# CTHT_0032780 – Squalene monooxygenase in Chaetomium thermophilum

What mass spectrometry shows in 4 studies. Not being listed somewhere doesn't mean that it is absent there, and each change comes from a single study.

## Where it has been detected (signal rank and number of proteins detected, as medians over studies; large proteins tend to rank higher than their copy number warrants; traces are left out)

- cultured cells [#730 of 5000 (1 study)]
- mycelium [#650 of 3700 (1 study)]

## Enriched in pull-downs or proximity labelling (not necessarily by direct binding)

- IgG-Sepharose TAP pull-outs from mycelium of Chaetomium thermophilum | Naa15 pull-down vs untagged wild-type control | 3.3-fold (n=3)
- anti-FLAG pull-downs from Chaetomium thermophilum membranes | SND3-TwinStrep/CCDC47-FLAG pull-down vs wild-type control pull-down | 5-fold (n=4)
- ribosome-pellet fraction of anti-FLAG pull-downs from Chaetomium thermophilum membranes | SND3-TwinStrep/CCDC47-FLAG pull-down vs wild-type control pull-down, both in the ribosome-pellet fraction | 3.9-fold (n=4)